CG2909, ADP-ribosylarginine hydrolase CG2909, Drosophila melanogaster [Q9W2W5]

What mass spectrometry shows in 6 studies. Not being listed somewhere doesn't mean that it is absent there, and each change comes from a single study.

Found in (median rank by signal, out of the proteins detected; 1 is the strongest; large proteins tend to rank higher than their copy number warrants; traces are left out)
- S2R+ cells [rank 900 of 4200 (1 study)]
- testis [rank 3900 of 5700 (1 study)]

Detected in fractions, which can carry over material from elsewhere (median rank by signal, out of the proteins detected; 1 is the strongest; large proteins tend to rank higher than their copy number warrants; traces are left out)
- L2-4 cells, soluble nuclear extract [rank 1100 of 3800 (1 study)]

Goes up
- POLγ exonuclease-deficient mtDNA mutator vs tamas wild-type control [whole third instar Drosophila melanogaster larvae]: 2.4-fold (n=4)
- Fl(2)d knockdown vs lacZ control knockdown [Drosophila S2R+ cells]: 1.7-fold (n=4)
- Virilizer knockdown vs lacZ control knockdown [Drosophila S2R+ cells]: 2.1-fold (n=4)
- RpS3 heterozygous mutant vs wild type [wing imaginal discs of third-instar larvae of Drosophila melanogaster]: quantified only in RpS3+/- (n=3)

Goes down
- heterozygous atg2 mutation vs mtDNA mutator alone [whole third instar Drosophila melanogaster larvae]: 1.8-fold (n=4)

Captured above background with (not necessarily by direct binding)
- UV crosslinked vs non-crosslinked [oligo-dT polyA+ RNA pull-downs from Drosophila S2 cells]: quantified only in UV (n=3)